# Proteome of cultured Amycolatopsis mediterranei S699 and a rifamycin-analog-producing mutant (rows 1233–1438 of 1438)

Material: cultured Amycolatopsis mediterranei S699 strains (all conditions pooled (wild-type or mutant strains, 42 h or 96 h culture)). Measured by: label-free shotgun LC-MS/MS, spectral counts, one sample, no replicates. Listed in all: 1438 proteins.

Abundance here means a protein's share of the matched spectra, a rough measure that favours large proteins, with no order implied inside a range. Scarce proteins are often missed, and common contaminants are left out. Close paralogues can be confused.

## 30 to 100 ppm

| Gene | Protein |
| --- | --- |
| acd | Acyl-CoA dehydrogenase |
| AMED_0090 | XRE family transcriptional regulator |
| AMED_0126 | DUF2716 domain-containing protein |
| AMED_0137 | Rhodanese-like protein |
| AMED_0220 | Phospholipid/glycerol acyltransferase |
| AMED_0225 | Membrane-associated phospholipid phosphatase |
| AMED_0230 | FAD linked oxidase-like protein |
| AMED_0235 | Uncharacterized protein |
| AMED_0310 | Prephenate dehydrogenase |
| AMED_0393 | Clp domain-containing protein |
| AMED_0426 | XRE family transcriptional regulator |
| AMED_0496 | Putative cytochrome c biogenesis protein |
| AMED_0519 | Electron transfer oxidoreductase |
| AMED_0597 | Alpha/beta hydrolase |
| AMED_0747 | Peptidase M22, glycoprotease family |
| AMED_0913 | Methylmalonyl-CoA mutase |
| AMED_0930 | GCN5-related N-acetyltransferase |
| AMED_1098 | DUF2332 domain-containing protein |
| AMED_1172 | NGG1p-interacting factor 3 |
| AMED_1247 | FAD-dependent oxidoreductase |
| AMED_1254 | Amidohydrolase-related domain-containing protein |
| AMED_1258 | Two-component system response regulator |
| AMED_1331 | Cytochrome P450 |
| AMED_1349 | TetR family transcriptional regulator |
| AMED_1457 | MarR family transcriptional regulator |
| AMED_1583 | Carboxyvinyl-carboxyphosphonate phosphorylmutase |
| AMED_1600 | Thiamine-binding protein domain-containing protein |
| AMED_1610 | Rhodanese-like protein |
| AMED_1713 | ATPase |
| AMED_1727 | NUDIX hydrolase |
| AMED_1804 | Proline-rich protein |
| AMED_1871 | Carbon-monoxide dehydrogenase large subunit |
| AMED_1877 | TetR family transcriptional regulator |
| AMED_2060 | Oxidoreductase |
| AMED_2081 | RHS repeat-containing protein |
| AMED_2162 | TetR family transcriptional regulator |
| AMED_2212 | Activator of Hsp90 ATPase homologue 1/2-like C-terminal domain-containing protein |
| AMED_2316 | Band 7 domain-containing protein |
| AMED_2329 | N-acetyltransferase domain-containing protein |
| AMED_2400 | Prolyl oligopeptidase |
| AMED_2419 | Acetyl-CoA synthetase |
| AMED_2436 | Uncharacterized protein |
| AMED_2615 | 23S rRNA methyltransferase |
| AMED_2740 | X-Pro dipeptidase |
| AMED_2884 | Wyosine base formation |
| AMED_3238 | CRP/FNR family transcriptional regulator |
| AMED_3391 | Glyoxalase/bleomycin resistance protein/dioxygenase |
| AMED_3434 | MarR family transcriptional regulator |
| AMED_3776 | ABM domain-containing protein |
| AMED_4069 | Oxidoreductase |
| AMED_4076 | Polyprenyl synthetase |
| AMED_4304 | Amidohydrolase |
| AMED_4509 | Periplasmic substrate-binding component of ABC-type sugar transport system |
| AMED_4906 | Uncharacterized protein |
| AMED_4970 | DUF3558 domain-containing protein |
| AMED_4972 | TetR family transcriptional regulator |
| AMED_5234 | RHS repeat-containing protein |
| AMED_5330 | Sporulation and cell division protein SsgA |
| AMED_5346 | Organophosphate acid anhydrase |
| AMED_5408 | Methyltransferase MycE N-terminal domain-containing protein |
| AMED_5841 | Oxidoreductase domain-containing protein |
| AMED_5929 | ATPase component of ABC-type multidrug transport system |
| AMED_5972 | Alanine-rich protein |
| AMED_6030 | HAD family hydrolase |
| AMED_6059 | 1-aminocyclopropane-1-carboxylate deaminase |
| AMED_6241 | Amino acid adenylation and esterase domain-containing protein |
| AMED_6407 | DNA polymerase, beta-like region |
| AMED_6420 | TetR family transcriptional regulator |
| AMED_6634 | Putative oxidoreductase |
| AMED_6716 | Putative penicillin amidase family protein |
| AMED_6728 | Formate dehydrogenase alpha subunit |
| AMED_6735 | TetR family transcriptional regulator |
| AMED_6793 | Haloacid dehalogenase-like hydrolase |
| AMED_6894 | M protein |
| AMED_6994 | GntR family transcriptional regulator |
| AMED_6996 | VanW-like protein |
| AMED_7158 | Acyl-CoA dehydrogenase |
| AMED_7343 | Pyrimidine reductase |
| AMED_7476 | LuxR family transcriptional regulator fused with ATPase domain |
| AMED_7649 | Cupin 2 domain-containing protein |
| AMED_7799 | DUF305 domain-containing protein |
| AMED_7913 | Alpha/beta hydrolase |
| AMED_7930 | FAD-dependent oxidoreductase |
| AMED_7931 | Glyoxalase/bleomycin resistance protein/dioxygenase |
| AMED_7978 | Putative SOS response-associated peptidase |
| AMED_8242 | Cell wall synthesis protein Wag31 |
| AMED_8365 | Endoribonuclease L-PSP |
| AMED_8439 | DUF3558 domain-containing protein |
| AMED_8504 | PE domain-containing protein |
| AMED_8518 | Secreted protein |
| AMED_9157 | MarR family transcriptional regulator |
| AMED_9236 | MerR family transcriptional regulator |
| AMED_9312 | Two-component system response regulator |
| AMED_9341 | Probable ADP-ribosylglycohydrolase |
| amp109 | XRE family transcriptional regulator |
| apt | Adenine phosphoribosyltransferase |
| argC | N-acetyl-gamma-glutamyl-phosphate reductase |
| atoB | Acetyl-CoA C-acetyltransferase |
| cofC | 2-phospho-L-lactate guanylyltransferase |
| crtI | Phytoene dehydrogenase-related protein |
| cutM | Carbon-monoxide dehydrogenase medium subunit |
| dapE | Succinyl-diaminopimelate desuccinylase |
| dcm | DNA (Cytosine-5-)-methyltransferase |
| dnaG | DNA primase |
| egtB | Hercynine oxygenase |
| elaA | ElaA protein |
| folP | Dihydropteroate synthase |
| frcB | Periplasmic substrate-binding component of ABC-type sugar transport system |
| galT | Galactose-1-phosphate uridylyltransferase |
| glcD | Oxidoreductase |
| glgE | Alpha-1,4-glucan:maltose-1-phosphate maltosyltransferase |
| glnA4-1 | Glutamine synthetase-like protein |
| glnE | Bifunctional glutamine synthetase adenylyltransferase/adenylyl-removing enzyme |
| hxlA | Demethylmenaquinone methyltransferase |
| ispE | 4-diphosphocytidyl-2-C-methyl-D-erythritol kinase |
| leuC | 3-isopropylmalate dehydratase large subunit |
| marR | MarR family transcriptional regulator |
| moaC | Cyclic pyranopterin monophosphate synthase |
| nth | Endonuclease III |
| nuoE | NADH dehydrogenase I subunit E |
| O52565 | DNTP-hexose aminotransferase |
| ocd | Ornithine cyclodeaminase |
| paaB | Phenylacetic acid degradation protein PaaB |
| paaX | PaaX family transcriptional regulator |
| pabC | 4-amino-4-deoxychorismate lyase |
| pcaC | Alkyl hydroperoxide reductase AhpD |
| pdhR | GntR family transcriptional regulator |
| psuG | Pseudouridine-5'-phosphate glycosidase |
| purF | Amidophosphoribosyltransferase |
| purK | N5-carboxyaminoimidazole ribonucleotide synthase |
| Q7BUE5 | Putative integral membrane protein |
| Q7BUE6 | Putative membrane protein |
| RAM_00120 | Uncharacterized protein |
| RAM_00500 | Glycine/betaine ABC transporter periplasmic protein |
| RAM_00925 | Phosphoglycerate mutase |
| RAM_01060 | UDP-N-acetylglucosamine acyltransferase |
| RAM_01380 | Carboxymethylenebutenolidase |
| RAM_01410 | 2,2-dialkylglycine decarboxylase |
| RAM_04220 | Uncharacterized protein |
| RAM_04240 | Methyltransferase |
| RAM_04730 | TetR family transcriptional regulator |
| RAM_05955 | Zn-ribbon protein |
| RAM_06030 | Uncharacterized protein |
| RAM_06725 | Acetyltransferase |
| RAM_08095 | Mannose-6-phosphate isomerase |
| RAM_08145 | Starch phosphorylase |
| RAM_08320 | Isocitrate lyase |
| RAM_08715 | Exonuclease SbcC |
| RAM_09180 | Phenylacetaldehyde dehydrogenase |
| RAM_09435 | Acetyl-CoA acyltransferase |
| RAM_09485 | Xanthine dehydrogenase accessory factor |
| RAM_10930 | Aminotransferase class V/cysteine desulfurase |
| RAM_11590 | Pyridoxamine 5'-phosphate oxidase |
| RAM_13370 | Acetyl-CoA acetyltransferase |
| RAM_13695 | IucA/IucC family protein |
| RAM_14520 | Uncharacterized protein |
| RAM_14530 | Deoxyguanosinetriphosphate triphosphohydrolase-like protein |
| RAM_17575 | TetR family transcriptional regulator |
| RAM_17610 | Dipeptide/oligopeptide ABC transporter periplasmic protein |
| RAM_19095 | Alpha-galactosidase |
| RAM_20100 | Uncharacterized protein |
| RAM_20160 | Uncharacterized protein |
| RAM_20990 |  |
| RAM_23730 | Muramoyltetrapeptide carboxypeptidase |
| RAM_24030 | Activator of HSP90 ATPase |
| RAM_25005 | Chromosome partitioning protein ParA |
| RAM_25510 | Uncharacterized protein |
| RAM_26120 | Hydrolase |
| RAM_26400 | Carboxymuconolactone decarboxylase |
| RAM_26670 | Uncharacterized protein |
| RAM_26835 | ATP/GTP-binding protein |
| RAM_30585 |  |
| RAM_32320 | Uncharacterized protein |
| RAM_32590 | Uncharacterized protein |
| RAM_34160 | Phosphoadenosine phosphosulfate reductase |
| RAM_34165 | Sulfate adenylyltransferase |
| RAM_35040 | Uncharacterized protein |
| RAM_35540 | Uncharacterized protein |
| RAM_36825 | Enoyl-CoA hydratase |
| RAM_38835 | Betaine-aldehyde dehydrogenase |
| RAM_39465 | Uncharacterized protein |
| RAM_40000 | Dolichol-phosphate mannosyltransferase |
| RAM_41360 | Uncharacterized protein |
| RAM_42100 | Uncharacterized protein |
| RAM_43125 | Acyl-CoA synthetase |
| RAM_43570 | Uncharacterized protein |
| RAM_44205 | Uncharacterized protein |
| RAM_44975 | Uncharacterized protein |
| RAM_45080 | Uncharacterized protein |
| RAM_45810 | Two-component system response regulator |
| RAM_46595 | Uncharacterized protein |
| RAM_46890 | Molybdopterin-binding oxidoreductase |
| RAM_47220 | Phosphate ABC transporter ATP-binding protein |
| RAM_47345 | TetR family transcriptional regulator |
| RAM_47945 | Integral membrane protein MviN |
| ribE | Riboflavin synthase alpha chain |
| rifL | Oxidoreductase RifL |
| rifN | Kanosamine kinase |
| rnc | Ribonuclease 3 |
| rpmH | 50S ribosomal protein L34 |
| ruvB | Holliday junction ATP-dependent DNA helicase RuvB |
| uvrB | UvrABC system protein B |
| vapC | Ribonuclease VapC |
| whiA | Putative sporulation transcription regulator WhiA |
| ycaJ | Putative ATPase |
| yhgE | Putative membrane protein |